# FOXK1 overexpression in unstimulated mouse CD4+ T cells

Primary mouse CD4+ T cells were transduced with a Foxk1-expressing vector or an empty vector and kept without stimulation, and their whole-cell proteomes were compared. FOXK1 is a forkhead-family transcription factor that has been linked to glucose and lipid metabolism.

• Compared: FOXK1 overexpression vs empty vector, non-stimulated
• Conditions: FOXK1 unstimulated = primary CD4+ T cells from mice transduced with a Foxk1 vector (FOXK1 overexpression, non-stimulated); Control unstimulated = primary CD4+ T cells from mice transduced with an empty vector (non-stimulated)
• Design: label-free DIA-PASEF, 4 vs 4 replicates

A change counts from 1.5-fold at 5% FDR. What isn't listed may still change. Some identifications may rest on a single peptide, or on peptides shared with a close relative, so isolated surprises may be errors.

Of 7624 proteins tested, 84 were higher and 70 lower in “FOXK1 unstimulated” than in “Control unstimulated”.

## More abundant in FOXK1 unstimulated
• Foxk1 Forkhead box protein K1 [11x, q=2e-07]
• Serpinb1a Leukocyte elastase inhibitor A [3.6x, q=0.0002]
• Atp1b1 Sodium/potassium-transporting ATPase subunit beta-1 [3.3x, q=2e-07]
• Trav9-1 T cell receptor alpha variable 9-1 [2.9x, q=0.02]
• Ly6c1 Lymphocyte antigen 6C1 [2.6x, q=0.0001]
• Clk4 Dual specificity protein kinase CLK4 [2.6x, q=0.05]
• Dgat1 Diacylglycerol O-acyltransferase 1 [2.5x, q=0.0003]
• Chchd10 Coiled-coil-helix-coiled-coil-helix domain containing 10 [2.5x, q=0.0003]
• Plin2 Perilipin-2 [2.4x, q=0.001]
• Adss1 Adenylosuccinate synthetase isozyme 1 [2.4x, q=0.005]
• Myo1f Myosin IF [2.3x, q=3e-06]
• Epsti1 Epithelial-stromal interaction protein 1 [2.3x, q=6e-06]
• Gpat3 Glycerol-3-phosphate acyltransferase 3 [2.3x, q=0.0004]
• Ly6c2 Lymphocyte antigen 6C2 [2.3x, q=0.001]
• Slc39a4 Zinc transporter ZIP4 [2.3x, q=0.0006]
• Runx2 Runt-related transcription factor [2.3x, q=0.02]
• Gm45837 Phosphodiesterase [2.2x, q=0.0002]
• Marcks Myristoylated alanine-rich C-kinase substrate [2.2x, q=2e-05]
• Pklr Pyruvate kinase [2.1x, q=0.006]
• Pten Phosphatidylinositol 3,4,5-trisphosphate 3-phosphatase and dual-specificity protein phosphatase PTEN [2.1x, q=0.0001]
• Bst2 Bone marrow stromal antigen 2 [2x, q=7e-06]
• Wls Protein wntless homolog [2x, q=0.008]
• Senp8 Sentrin-specific protease 8 [2x, q=0.01]
• Sdhaf2 Succinate dehydrogenase assembly factor 2, mitochondrial [2x, q=0.03]
• Gstt1 Glutathione S-transferase theta-1 [2x, q=0.002]
• Cfap418 Cilia- and flagella-associated protein 418 [2x, q=0.002]
• Heg1 Heart development protein with EGF-like domains 1 [1.9x, q=0.0008]
• Nrp1 Neuropilin-1 [1.9x, q=0.001]
• Morf4l2 Mortality factor 4-like protein 2 [1.9x, q=3e-06]
• Ly6e Lymphocyte antigen 6E [1.9x, q=0.01]
• Pfn2 Profilin-2 [1.9x, q=0.003]
• Alcam Activated leukocyte cell adhesion molecule [1.8x, q=0.0002]
• Ifit1 Antiviral innate immune response effector IFIT1 [1.8x, q=5e-05]
• Pgk2 Phosphoglycerate kinase 2 [1.8x, q=0.007]
• Hmgxb4 HMG box domain containing 4 [1.8x, q=0.007]
• Elof1 Transcription elongation factor 1 homolog [1.8x, q=0.01]
• S1pr4 Sphingosine 1-phosphate receptor 4 [1.7x, q=0.004]
• Znrd2 Protein ZNRD2 [1.7x, q=0.004]
• Mblac2 Acyl-coenzyme A thioesterase MBLAC2 [1.7x, q=0.003]
• Spc24 Kinetochore protein Spc24 [1.7x, q=0.007]
• Fads2 Acyl-CoA 6-desaturase [1.7x, q=0.001]
• Sesn2 Sestrin-2 [1.7x, q=0.02]
• Fam221a Protein FAM221A [1.7x, q=0.001]
• Elmo2 Engulfment and cell motility protein 2 [1.7x, q=2e-05]
• Mtss1 Protein MTSS 1 [1.7x, q=0.01]
• Gas2l3 GAS2-like protein 3 [1.7x, q=0.001]
• Dnajb5 DnaJ homolog subfamily B member 5 [1.7x, q=0.03]
• Hjurp Holliday junction recognition protein [1.6x, q=8e-06]
• Prkra Interferon-inducible double-stranded RNA-dependent protein kinase activator A [1.6x, q=0.003]
• Cyria CYFIP-related Rac1 interactor A [1.6x, q=0.0006]
• Thap4 Peroxynitrite isomerase THAP4 [1.6x, q=0.01]
• Tacc3 Transforming acidic coiled-coil-containing protein 3 [1.6x, q=6e-06]
• Ttc39c Tetratricopeptide repeat protein 39C [1.6x, q=0.01]
• Cemip2 Cell surface hyaluronidase [1.6x, q=0.003]
• Parp16 Protein mono-ADP-ribosyltransferase PARP16 [1.6x, q=0.04]
• Fam117b Protein FAM117B [1.6x, q=0.02]
• Fam120c Constitutive coactivator of PPAR-gamma-like protein 2 [1.6x, q=0.008]
• Stard5 StAR-related lipid transfer protein 5 [1.6x, q=0.006]
• Cd81 CD81 antigen [1.6x, q=0.004]
• Ccnb1 G2/mitotic-specific cyclin-B1 [1.6x, q=5e-05]
• Ect2 Protein ECT2 [1.6x, q=0.005]
• Ulbp1 UL16 binding protein 1 [1.6x, q=0.02]
• Pde6d Retinal rod rhodopsin-sensitive cGMP 3',5'-cyclic phosphodiesterase subunit delta [1.6x, q=0.02]
• Fgr Tyrosine-protein kinase Fgr [1.6x, q=0.006]
• Ube2s Ubiquitin-conjugating enzyme E2 S [1.6x, q=2e-05]
• Proser1 Proline and serine-rich protein 1 [1.6x, q=0.007]
• Ldlrap1 Low density lipoprotein receptor adapter protein 1 [1.6x, q=0.001]
• Zfand5 AN1-type zinc finger protein 5 [1.6x, q=0.01]
• Tbxa2r Thromboxane A2 receptor [1.6x, q=0.001]
• Zbp1 Z-DNA-binding protein 1 [1.6x, q=0.0001]
• Optn Optineurin [1.5x, q=0.02]
• Neil3 Endonuclease 8-like 3 [1.5x, q=0.002]
• E2f8 Transcription factor E2F8 [1.5x, q=0.0004]
• Sdcbp Syntenin-1 [1.5x, q=0.003]
• Tom1 Target of Myb1 membrane trafficking protein [1.5x, q=0.001]
• Donson Protein downstream neighbor of Son [1.5x, q=0.001]
• Dalrd3 DALR anticodon-binding domain-containing protein 3 [1.5x, q=0.0007]
• Slc4a7 Anion exchange protein [1.5x, q=0.0001]
• Stk3 Serine/threonine-protein kinase 3 [1.5x, q=0.01]
• Ift25 Intraflagellar transport protein 25 homolog [1.5x, q=0.006]
• Pcgf2 Polycomb group RING finger protein 2 [1.5x, q=0.03]
• Ppp1r13l RelA-associated inhibitor [1.5x, q=0.02]
• B3GNT2 N-acetyllactosaminide beta-1,3-N-acetylglucosaminyltransferase 2 [1.5x, q=0.05]
• Cdkn2c Cyclin-dependent kinase 4 inhibitor C [1.5x, q=0.01]

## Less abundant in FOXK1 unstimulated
• 2210010C04Rik RIKEN cDNA 2210010C04 gene [2.8x, q=0.008]
• Sema4a Semaphorin-4A [2.2x, q=7e-05]
• 4930523C07Rik RIKEN cDNA 4930523C07 gene [2.2x, q=0.01]
• Gimap6 GTPase IMAP family member 6 [2.1x, q=9e-06]
• Fmo5 Flavin-containing monooxygenase 5 [2x, q=0.0002]
• Pim1 Serine/threonine-protein kinase pim-1 [2x, q=0.02]
• Accs 1-aminocyclopropane-1-carboxylate synthase-like protein 1 [2x, q=0.02]
• Trim12a Tripartite motif-containing 12A [1.9x, q=0.007]
• Slc38a1 Sodium-coupled neutral amino acid symporter 1 [1.9x, q=0.0001]
• Sepsecs O-phosphoseryl-tRNA(Sec) selenium transferase [1.9x, q=0.007]
• Fahd1 Oxaloacetate tautomerase FAHD1, mitochondrial [1.9x, q=0.03]
• Sell L-selectin [1.9x, q=3e-05]
• Atp5f1e ATP synthase F(1) complex subunit epsilon, mitochondrial [1.8x, q=0.004]
• Calcoco1 Calcium-binding and coiled-coil domain-containing protein 1 [1.8x, q=0.0001]
• Fhl2 Four and a half LIM domains protein 2 [1.8x, q=0.04]
• Ccnd2 G1/S-specific cyclin-D2 [1.8x, q=0.004]
• Sap30l Histone deacetylase complex subunit SAP30L [1.8x, q=0.03]
• Igfbp4 Insulin-like growth factor-binding protein 4 [1.7x, q=0.003]
• Mfge8 Lactadherin [1.7x, q=0.0004]
• Znf672 Zinc finger protein 672 [1.7x, q=0.04]
• Ppp1r14b Protein phosphatase 1 regulatory subunit 14B [1.7x, q=0.03]
• Ctdsp1 Carboxy-terminal domain RNA polymerase II polypeptide A small phosphatase 1 [1.7x, q=0.009]
• Map6 Microtubule-associated protein 6 [1.7x, q=0.0001]
• Osbpl5 Oxysterol-binding protein-related protein 5 [1.7x, q=0.04]
• Lpin1 Phosphatidate phosphatase LPIN1 [1.7x, q=0.008]
• Sun2 SUN domain-containing protein 2 [1.7x, q=3e-06]
• Cd86 T-lymphocyte activation antigen CD86 [1.6x, q=0.0006]
• Acss1 Acetyl-coenzyme A synthetase 2-like, mitochondrial [1.6x, q=8e-05]
• Romo1 Reactive oxygen species modulator 1 [1.6x, q=0.02]
• Ctsw Cathepsin W [1.6x, q=0.001]
• Rhoc Rho-related GTP-binding protein RhoC [1.6x, q=0.007]
• Pdcd4 Programmed cell death protein 4 [1.6x, q=7e-06]
• Ndufb11 NADH dehydrogenase [ubiquinone] 1 beta subcomplex subunit 11, mitochondrial [1.6x, q=0.01]
• Glrx5 Glutaredoxin-related protein 5, mitochondrial [1.6x, q=0.01]
• Dapl1 Death-associated protein-like 1 [1.6x, q=0.0005]
• Tuba3a Tubulin alpha-3 chain [1.6x, q=0.009]
• Gimap9 GTPase IMAP family member 9 [1.6x, q=3e-05]
• Trmt2b tRNA (uracil-5-)-methyltransferase homolog B [1.6x, q=0.05]
• Cd1d1 Antigen-presenting glycoprotein CD1d1 [1.6x, q=0.003]
• Il2ra Interleukin-2 receptor subunit alpha [1.6x, q=6e-05]
• Cdk6 Cyclin-dependent kinase 6 [1.6x, q=8e-06]
• Tmem19 Transmembrane protein 19 [1.6x, q=0.02]
• Macroh2a1 Core histone macro-H2A.1 [1.6x, q=0.0001]
• Eif4e3 Eukaryotic translation initiation factor 4E type 3 [1.6x, q=0.0002]
• Hba Hemoglobin subunit alpha [1.6x, q=0.01]
• Selplg P-selectin glycoprotein ligand 1 [1.6x, q=0.008]
• Cald1 Caldesmon 1 [1.6x, q=0.03]
• Ube2e3 Ubiquitin-conjugating enzyme E2 E3 [1.6x, q=0.02]
• Gimap5 GTPase IMAP family member 5 [1.6x, q=0.0001]
• Selenoi Ethanolaminephosphotransferase 1 [1.6x, q=0.05]
• Vsir V-type immunoglobulin domain-containing suppressor of T-cell activation [1.6x, q=5e-05]
• Cenpt Centromere protein T [1.5x, q=0.01]
• Mterf2 Transcription termination factor 2, mitochondrial [1.5x, q=0.02]
• Nmnat1 Nicotinamide/nicotinic acid mononucleotide adenylyltransferase 1 [1.5x, q=0.004]
• Il2rb Interleukin-2 receptor subunit beta [1.5x, q=0.0001]
• Fbxl20 F-box/LRR-repeat protein 20 [1.5x, q=0.002]
• Hemgn Hemogen [1.5x, q=0.0002]
• Jarid2 Protein Jumonji [1.5x, q=0.04]
• Entpd1 Ectonucleoside triphosphate diphosphohydrolase 1 [1.5x, q=0.03]
• Ctss Cathepsin S [1.5x, q=0.007]
• Jaml Junctional adhesion molecule-like [1.5x, q=0.02]
• Stat4 Signal transducer and activator of transcription [1.5x, q=3e-05]
• Gimap7 GTPase, IMAP family member 7 [1.5x, q=3e-05]
• C3 Complement C3 [1.5x, q=0.003]
• Ing3 Inhibitor of growth protein 3 [1.5x, q=0.02]
• Lpxn Leupaxin [1.5x, q=1e-05]
• Col3a1 Collagen alpha-1(III) chain [1.5x, q=0.001]
• Gimap3 GTPase IMAP family member 3 [1.5x, q=5e-05]
• 9930111J21Rik2 RIKEN cDNA 9930111J21 gene 2 [1.5x, q=0.004]
• Icam2 Intercellular adhesion molecule 2 [1.5x, q=0.002]

Foxk1 itself shows the largest increase, about 11-fold. Enzymes and proteins of triglyceride synthesis and lipid-droplet storage (Dgat1, Gpat3, perilipin-2) rise by more than 2-fold. L-selectin, cyclin D2 and Pim1 fall.